**Small molecules in medium from Babesia divergens-infected human red blood cell cultures by GC-MS**

Babesia divergens multiplies inside red blood cells, and its release from host cells breaks them open. Supernatant from human erythrocyte cultures at about 40% parasitemia was cleared by centrifugation, extracted with acetonitrile and analysed by gas chromatography–mass spectrometry. The culture medium was RPMI 1640 with human serum and hypoxanthine.

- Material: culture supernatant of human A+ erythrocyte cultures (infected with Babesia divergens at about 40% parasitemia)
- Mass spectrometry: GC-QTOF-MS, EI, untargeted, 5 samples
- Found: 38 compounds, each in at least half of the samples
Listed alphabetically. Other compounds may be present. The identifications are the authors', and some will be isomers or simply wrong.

| metabolite | seen in |
| --- | --- |
| 2-Hydroxybutyric acid | 5/5 |
| 2-Hydroxyglutaric acid | 3/5 |
| Alanine | 5/5 |
| Aminomalonic acid | 5/5 |
| Arabitol or Ribitol | 5/5 |
| Arachidonic acid | 5/5 |
| Cholesterol | 5/5 |
| Citramalic acid | 5/5 |
| Erythronic acid | 5/5 |
| Ethanolamine | 5/5 |
| Fructose | 5/5 |
| Fucose or 6-Deoxyglucose | 5/5 |
| Galactose | 5/5 |
| Gluconic acid or Galactonic acid | 5/5 |
| Glucose | 5/5 |
| Glutaric acid | 5/5 |
| Glyceric acid | 5/5 |
| Glycerol | 5/5 |
| Glycerol 1-phosphate | 5/5 |
| Glycerol 2-phosphate | 5/5 |
| Hexose | 5/5 |
| Linoleic acid | 5/5 |
| Linolenic acid | 5/5 |
| Myristic acid | 5/5 |
| Oleic acid | 5/5 |
| Oxalic acid | 5/5 |
| Palmitic acid | 5/5 |
| Palmitoleic acid | 5/5 |
| Pentadecanoic acid | 5/5 |
| Phosphodimethylethanolamine | 5/5 |
| Phosphoric acid | 5/5 |
| Picolinic acid | 5/5 |
| Sorbitol | 5/5 |
| Stearic acid | 5/5 |
| Threonic acid | 5/5 |
| Uracil | 5/5 |
| Urea | 5/5 |
| Vaccenic acid | 5/5 |

Glycerol 1-phosphate, glycerol 2-phosphate and 2-hydroxyglutaric acid are among the compounds detected. Contents of lysed red cells and parasites can contribute to the supernatant of infected cultures.